## Gastric corpus proteins in Mongolian gerbils with H. pylori infection but no atrophy (rows 1–233 of 1637)

Mongolian gerbils were infected for 12–16 weeks with Helicobacter pylori strain 7.13, which carries an active Cag type IV secretion system. The animals sampled here developed gastritis without atrophy, meaning their corpus kept its parietal and chief cells. Corpus regions were marked on frozen sections, digested with trypsin in place and analysed by label-free LC-MS/MS.

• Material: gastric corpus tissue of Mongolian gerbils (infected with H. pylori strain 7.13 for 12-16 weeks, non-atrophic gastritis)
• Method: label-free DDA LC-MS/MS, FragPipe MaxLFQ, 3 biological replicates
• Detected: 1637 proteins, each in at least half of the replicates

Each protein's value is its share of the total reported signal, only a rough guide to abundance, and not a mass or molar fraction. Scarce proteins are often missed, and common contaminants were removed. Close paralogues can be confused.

id	name	organism	amount (%)	seen_in
ACTB	Actin, cytoplasmic 1	Ovis aries	14	3/3
XP_021486365.1	hemoglobin subunit alpha		5	3/3
WP_064670237.1	histone H4		4.5	3/3
WP_231190500.1	actin		4.5	3/3
NP_001091566.1	histone H2A type 3		4.4	3/3
WP_227652630.1	histone H2B family protein		2.1	3/3
XP_021497300.1	collagen alpha-1(I) chain		1.8	3/3
XP_021508693.1	potassium-transporting ATPase subunit beta-like		1.8	3/3
XP_021495684.1	gastricsin		1.7	3/3
XP_021500534.1	histone H1.4		1.6	3/3
XP_021493205.1	collagen alpha-2(IV) chain		1.2	3/3
Cycs	Cytochrome c, somatic	Mus musculus	1.1	3/3
XP_021506511.1	collagen alpha-2(I) chain		1	3/3
XP_021498020.1	potassium-transporting ATPase alpha chain 1 isoform X1		0.95	3/3
XP_021512157.1	elongation factor 1-alpha 1		0.94	3/3
XP_021492609.1	glyceraldehyde-3-phosphate dehydrogenase		0.78	3/3
XP_021505014.1	malate dehydrogenase, mitochondrial		0.73	3/3
XP_021511664.1	creatine kinase B-type		0.64	3/3
XP_021501164.1	ATP synthase subunit alpha, mitochondrial		0.59	3/3
XP_021484826.1	gastrokine-1-like		0.57	3/3
XP_021499237.1	keratin, type II cytoskeletal 8		0.55	3/3
XP_021491390.1	ezrin		0.54	3/3
XP_021497016.1	cytochrome c oxidase subunit 6B1		0.53	3/3
XP_021509414.1	isocitrate dehydrogenase		0.5	3/3
XP_021499508.1	calponin-1		0.49	3/3
XP_021519321.1	carbonic anhydrase 2		0.48	3/3
XP_021487433.1	cytochrome c oxidase subunit 6A1, mitochondrial		0.48	3/3
XP_021493434.1	ATP synthase subunit beta, mitochondrial		0.47	3/3
XP_021514532.1	L-lactate dehydrogenase B chain		0.44	3/3
XP_021497192.1	cytochrome c oxidase subunit 4 isoform 1, mitochondrial		0.44	3/3
XP_021502204.1	aconitate hydratase, mitochondrial		0.43	3/3
XP_021501306.1	ATP synthase subunit e, mitochondrial		0.41	3/3
NP_001244214.1	cysteine and glycine-rich protein 1		0.4	3/3
XP_021492818.1	protein disulfide-isomerase A2		0.37	3/3
XP_021491549.1	fructose-bisphosphate aldolase A isoform X1		0.36	3/3
XP_021483980.1	cytochrome b-c1 complex subunit 7		0.36	3/3
XP_021516741.1	cytochrome c oxidase subunit 6C-2		0.35	3/3
XP_021514955.1	filamin-A isoform X1		0.35	3/3
XP_021507057.1	anterior gradient protein 2 homolog		0.35	3/3
XP_021495421.1	transgelin		0.31	3/3
XP_021508123.1	succinate--CoA ligase		0.3	3/3
RPS13	Small ribosomal subunit protein uS15	Gallus gallus	0.3	3/3
XP_021513232.1	myosin-11 isoform X7		0.29	3/3
XP_021499908.1	peptidyl-prolyl cis-trans isomerase B		0.28	3/3
XP_021499598.1	alpha-actinin-4 isoform X1		0.28	3/3
XP_021488531.1	glutamine synthetase		0.27	3/3
XP_021500535.1	histone H1.2 isoform X1		0.25	3/3
XP_021497224.1	aspartate aminotransferase, mitochondrial isoform X1		0.24	3/3
XP_021508614.1	cytochrome b-c1 complex subunit Rieske, mitochondrial		0.24	3/3
XP_021498024.1	60 kDa heat shock protein, mitochondrial		0.23	3/3
XP_021494369.1	acetyl-CoA acetyltransferase, mitochondrial isoform X1		0.23	3/3
Slc25a5	ADP/ATP translocase 2	Rattus norvegicus	0.23	3/3
XP_021510002.1	malate dehydrogenase, cytoplasmic		0.23	3/3
XP_021519240.1	cytochrome c oxidase subunit NDUFA4		0.23	3/3
XP_021489810.1	methylmalonate-semialdehyde dehydrogenase [acylating], mitochondrial		0.23	3/3
XP_021498195.1	myosin-10 isoform X1		0.23	3/3
XP_021487294.1	ATP-dependent RNA helicase DDX1		0.22	3/3
SEC61B	Protein transport protein Sec61 subunit beta	Canis lupus	0.22	3/3
XP_021494475.1	pyruvate kinase PKM isoform X1		0.22	3/3
XP_021484094.1	chloride intracellular channel protein 6		0.21	3/3
XP_021488416.1	peptidyl-prolyl cis-trans isomerase A		0.2	3/3
XP_021496072.1	branched-chain-amino-acid aminotransferase, mitochondrial		0.19	3/3
XP_021484484.1	ATP synthase subunit O, mitochondrial		0.19	3/3
XP_021500553.1	histone H1.3		0.19	3/3
XP_021516616.1	78 kDa glucose-regulated protein		0.18	3/3
XP_021509895.1	60S ribosomal protein L4		0.18	3/3
XP_021510471.1	citrate synthase, mitochondrial		0.18	3/3
XP_021513229.1	myosin-11 isoform X4		0.18	3/3
XP_021505521.1	protein disulfide-isomerase A3		0.18	3/3
YWHAZ	14-3-3 protein zeta/delta	Pongo abelii	0.18	3/3
XP_021493515.1	enoyl-CoA hydratase, mitochondrial		0.17	3/3
XP_021513841.1	caldesmon isoform X1		0.17	3/3
XP_021508326.1	glutathione S-transferase kappa 1 isoform X1		0.17	3/3
XP_021492393.1	myosin-9		0.17	3/3
XP_021493064.1	protein disulfide-isomerase		0.16	3/3
XP_021498722.1	heat shock cognate 71 kDa protein		0.16	3/3
XP_021507423.1	calnexin		0.16	3/3
XP_004739851.1	heat shock protein HSP 90-beta		0.16	3/3
Tuba1b	Tubulin alpha-1B chain	Rattus norvegicus	0.16	3/3
XP_021513098.1	collagen alpha-3(VI) chain isoform X2		0.16	3/3
XP_021498793.1	nucleoside diphosphate kinase B		0.15	3/3
XP_021516844.1	endoplasmin		0.15	3/3
XP_021515813.1	claudin-18		0.15	3/3
XP_021492430.1	thiosulfate sulfurtransferase		0.15	3/3
XP_021487622.1	succinate--CoA ligase		0.15	3/3
XP_021499229.1	keratin, type I cytoskeletal 18		0.15	3/3
XP_021505542.1	creatine kinase U-type, mitochondrial		0.15	3/3
XP_021501466.1	electron transfer flavoprotein subunit beta		0.14	3/3
XP_021495148.1	adenylyl cyclase-associated protein 1 isoform X1		0.14	3/3
XP_021509873.1	dihydrolipoyl dehydrogenase, mitochondrial		0.14	3/3
XP_021503421.1	gastrokine-2		0.14	3/3
XP_021503790.1	very long-chain specific acyl-CoA dehydrogenase, mitochondrial isoform X1		0.13	3/3
XP_021514805.1	serum albumin-like		0.13	3/3
XP_021505393.1	ES1 protein homolog, mitochondrial		0.13	3/3
XP_021511907.1	glutathione S-transferase P		0.13	3/3
XP_021491478.1	elongation factor Tu, mitochondrial		0.13	3/3
XP_021490582.1	peptidyl-prolyl cis-trans isomerase FKBP11 isoform X1		0.13	3/3
XP_021514186.1	fumarate hydratase, mitochondrial-like, partial		0.13	3/3
XP_021489913.1	GTP:AMP phosphotransferase AK3, mitochondrial		0.13	3/3
XP_021517555.1	filamin-C		0.13	3/3
WP_087674316.1	30S ribosomal protein S3		0.13	3/3
XP_021508562.1	NADH dehydrogenase [ubiquinone] 1 alpha subcomplex subunit 7 isoform X2		0.12	3/3
XP_021504391.1	protein ERGIC-53		0.12	3/3
XP_021501042.1	hydroxyacyl-coenzyme A dehydrogenase, mitochondrial		0.12	3/3
Rpl35	Large ribosomal subunit protein uL29	Mus musculus	0.12	3/3
XP_021483601.1	NADH dehydrogenase [ubiquinone] 1 alpha subcomplex subunit 8		0.12	3/3
XP_021507792.1	60S ribosomal protein L7		0.12	3/3
XP_021517975.1	V-set and immunoglobulin domain-containing protein 1		0.12	3/3
XP_021483072.1	histone H1.0		0.12	3/3
XP_021493576.1	ATP synthase subunit g, mitochondrial		0.12	3/3
XP_021498801.1	isocitrate dehydrogenase		0.11	3/3
XP_021500504.1	carbonyl reductase		0.11	3/3
XP_021492353.1	leiomodin-1		0.11	3/3
XP_021488888.1	60S ribosomal protein L6		0.11	3/3
XP_021513608.1	3-ketoacyl-CoA thiolase, mitochondrial		0.11	3/3
XP_021517132.1	MICOS complex subunit Mic60		0.11	3/3
Cfl1	Cofilin-1	Rattus norvegicus	0.11	3/3
XP_021481905.1	desmin		0.11	3/3
TUBB	Tubulin beta chain	Macaca mulatta	0.11	3/3
XP_021493016.1	cytochrome b-c1 complex subunit 8		0.11	3/3
XP_021506191.1	phosphoglycerate mutase 1, partial		0.11	3/3
XP_021516757.1	NADH dehydrogenase [ubiquinone] iron-sulfur protein 5-like		0.11	3/3
XP_021486805.1	60S ribosomal protein L13		0.11	3/3
XP_021487841.1	NADH dehydrogenase [ubiquinone] 1 beta subcomplex subunit 7		0.11	3/3
XP_021504228.1	alpha-enolase		0.11	3/3
XP_021500321.1	aspartate aminotransferase, cytoplasmic		0.11	3/3
XP_021509034.1	stress-70 protein, mitochondrial		0.1	3/3
XP_021483598.1	delta-1-pyrroline-5-carboxylate dehydrogenase, mitochondrial		0.1	3/3
XP_021514862.1	tetraspanin-8 isoform X1		0.1	3/3
XP_021510880.1	L-lactate dehydrogenase A chain		0.1	3/3
WP_071226990.1	ribosomal L7Ae/L30e/S12e/Gadd45 family protein		0.1	3/3
XP_006078744.1	histone H2AX		0.099	3/3
XP_021487104.1	succinate dehydrogenase [ubiquinone] flavoprotein subunit, mitochondrial		0.098	3/3
XP_021513175.1	2-oxoisovalerate dehydrogenase subunit alpha, mitochondrial		0.098	3/3
XP_021511366.1	long-chain specific acyl-CoA dehydrogenase, mitochondrial		0.098	3/3
XP_021507504.1	neuroblast differentiation-associated protein AHNAK isoform X1		0.098	3/3
XP_021500452.1	NADH dehydrogenase [ubiquinone] 1 beta subcomplex subunit 10		0.097	3/3
XP_021515022.1	anion exchange protein 2 isoform X1		0.096	3/3
XP_021504581.1	elongation factor 2		0.095	3/3
XP_006984342.1	caveolin-1		0.095	3/3
XP_021510830.1	annexin A5		0.095	3/3
XP_021488372.1	phosphoglycerate mutase 2		0.094	3/3
Rpl18	Large ribosomal subunit protein eL18	Mus musculus	0.093	3/3
NP_001016172.1	ubiquitin-40S ribosomal protein S27a		0.092	3/3
XP_021498383.1	lipoamide acyltransferase component of branched-chain alpha-keto acid dehydrogenase complex, mitochondrial		0.09	3/3
XP_021499118.1	protein disulfide-isomerase A6		0.089	3/3
XP_021486480.1	basement membrane-specific heparan sulfate proteoglycan core protein isoform X1		0.088	3/3
XP_021491664.1	glutamate dehydrogenase 1, mitochondrial		0.087	3/3
XP_021514527.1	decorin		0.087	3/3
XP_021519150.1	lumican		0.087	3/3
XP_021483272.1	3-hydroxyacyl-CoA dehydrogenase type-2		0.087	3/3
XP_021492499.1	destrin		0.086	3/3
XP_021488350.1	2-oxoglutarate dehydrogenase, mitochondrial isoform X2		0.086	3/3
XP_021484455.1	succinate dehydrogenase [ubiquinone] iron-sulfur subunit, mitochondrial		0.086	3/3
XP_021494005.1	collagen alpha-1(V) chain isoform X1		0.086	3/3
XP_021500714.1	heat shock protein HSP 90-alpha		0.086	3/3
XP_021519537.1	NAD(P) transhydrogenase, mitochondrial-like		0.086	3/3
XP_021483373.1	phosphoglycerate kinase 1		0.086	3/3
H2AZ1	Histone H2A.Z	Ovis aries	0.085	3/3
XP_021484010.1	moesin, partial		0.085	3/3
XP_021482561.1	phosphate carrier protein, mitochondrial isoform X1		0.085	3/3
WP_208689406.1	50S ribosomal protein L24		0.084	3/3
XP_021515044.1	hypoxia up-regulated protein 1		0.083	3/3
RPL36	Large ribosomal subunit protein eL36	Pongo abelii	0.083	3/3
XP_021487879.1	calreticulin		0.082	3/3
XP_021489181.1	alpha-actinin-1 isoform X1		0.081	3/3
XP_021484128.1	MICOS complex subunit Mic19		0.081	3/3
XP_021497357.1	actin, gamma-enteric smooth muscle		0.08	3/3
XP_021493274.1	succinate--CoA ligase		0.079	3/3
XP_021514482.1	cytochrome c1, heme protein, mitochondrial		0.079	3/3
XP_021507388.1	NADH dehydrogenase [ubiquinone] 1 alpha subcomplex subunit 2		0.079	3/3
XP_021488798.1	collagen alpha-2(VI) chain		0.078	3/3
NP_001180362.1	40S ribosomal protein S27-like		0.078	3/3
XP_021500381.1	enoyl-CoA delta isomerase 1, mitochondrial		0.078	3/3
XP_021491088.1	ATP synthase subunit d, mitochondrial		0.078	3/3
XP_021488840.1	aldehyde dehydrogenase, mitochondrial		0.077	3/3
XP_021489794.1	solute carrier family 12 member 2 isoform X1		0.077	3/3
XP_021517612.1	glutathione peroxidase 1		0.077	3/3
XP_021490305.1	myosin light chain kinase, smooth muscle isoform X1		0.076	3/3
Hnrnpa2b1	Heterogeneous nuclear ribonucleoproteins A2/B1	Rattus norvegicus	0.076	3/3
XP_021490883.1	transketolase		0.076	3/3
XP_021493399.1	lamin		0.076	3/3
XP_021508099.1	60S ribosomal protein L3		0.076	3/3
XP_021490456.1	NADH dehydrogenase [ubiquinone] 1 subunit C2		0.076	3/3
Rps2	Small ribosomal subunit protein uS5	Mus musculus	0.076	3/3
Rps19	Small ribosomal subunit protein eS19	Rattus norvegicus	0.074	3/3
XP_021503688.1	collagen alpha-2(V) chain		0.074	3/3
XP_021500122.1	medium-chain specific acyl-CoA dehydrogenase, mitochondrial		0.074	3/3
Rps25	Small ribosomal subunit protein eS25	Rattus norvegicus	0.073	3/3
XP_021491394.1	superoxide dismutase		0.072	3/3
XP_021492479.1	ribosome-binding protein 1 isoform X1		0.072	3/3
NP_001016722.1	40S ribosomal protein S14		0.072	3/3
XP_021497473.1	asparagine--tRNA ligase, cytoplasmic isoform X1		0.072	3/3
XP_021486968.1	fibrillin-1		0.072	3/3
XP_021514111.1	talin-1 isoform X1		0.072	3/3
XP_021506876.1	core histone macro-H2A.1		0.072	3/3
XP_021484939.1	40S ribosomal protein S4, X isoform		0.072	3/3
XP_021509206.1	vesicle-associated membrane protein-associated protein A isoform X2		0.07	3/3
XP_021492230.1	fatty acid-binding protein, heart		0.07	3/3
XP_021494482.1	dolichyl-diphosphooligosaccharide--protein glycosyltransferase subunit 1		0.07	3/3
XP_021519107.1	acetyl-coenzyme A synthetase 2-like, mitochondrial		0.069	3/3
XP_021505602.1	NADH dehydrogenase [ubiquinone] 1 beta subcomplex subunit 5, mitochondrial		0.069	3/3
XP_021481925.1	ubiquitin-like modifier-activating enzyme 1		0.069	3/3
XP_021497303.1	leucine-rich repeat-containing protein 59		0.069	3/3
XP_021487344.1	glutathione S-transferase Mu 1		0.069	3/3
XP_021512122.1	glutathione S-transferase A2		0.068	3/3
XP_021499408.1	NADH dehydrogenase [ubiquinone] 1 beta subcomplex subunit 9		0.068	3/3
XP_021515209.1	60S ribosomal protein L29-like		0.068	3/3
XP_021511914.1	electron transfer flavoprotein subunit alpha, mitochondrial		0.067	3/3
XP_021489735.1	translocon-associated protein subunit gamma		0.067	3/3
XP_021507533.1	elongation factor 1-gamma		0.067	3/3
NP_001102954.1	myosin light polypeptide 6		0.065	3/3
XP_006985395.1	40S ribosomal protein S3a		0.065	3/3
XP_021494560.1	voltage-dependent anion-selective channel protein 1		0.064	3/3
RAB1A	Ras-related protein Rab-1A	Canis lupus	0.064	3/3
XP_021496193.1	adenosylhomocysteinase		0.063	3/3
XP_021504168.1	sodium/potassium-transporting ATPase subunit alpha-1		0.063	3/3
XP_021496628.1	START domain-containing protein 10		0.063	3/3
XP_021491930.1	60S ribosomal protein L27a		0.063	3/3
XP_021507285.1	profilin-1		0.062	3/3
YP_008994659.1	ATP synthase F0 subunit 8		0.062	2/3
XP_021516548.1	nidogen-1		0.062	3/3
XP_021511268.1	CDGSH iron-sulfur domain-containing protein 1		0.061	3/3
XP_021505272.1	NADH dehydrogenase [ubiquinone] 1 beta subcomplex subunit 8, mitochondrial		0.06	3/3
XP_021514705.1	methylmalonyl-CoA mutase, mitochondrial		0.06	3/3
XP_021510123.1	monocarboxylate transporter 2		0.06	3/3
XP_021491327.1	cytochrome b-c1 complex subunit 2, mitochondrial		0.059	3/3
XP_021511562.1	heat shock 70 kDa protein 1A isoform X1		0.059	3/3
XP_021518927.1	serotransferrin-like		0.059	3/3
XP_021497071.1	succinate-semialdehyde dehydrogenase, mitochondrial		0.058	3/3
XP_021498648.1	vinculin isoform X1		0.058	3/3
XP_021498829.1	protein kinase C and casein kinase substrate in neurons protein 2 isoform X4		0.057	3/3
NP_001007614.1	probable ATP-dependent RNA helicase DDX5		0.057	3/3

Parietal and chief cell products, namely the H+/K+ ATPase subunits, gastricsin and carbonic anhydrase 2, are prominent, and many mitochondrial enzymes rank near the top. Hemoglobin is high and reflects blood in the tissue.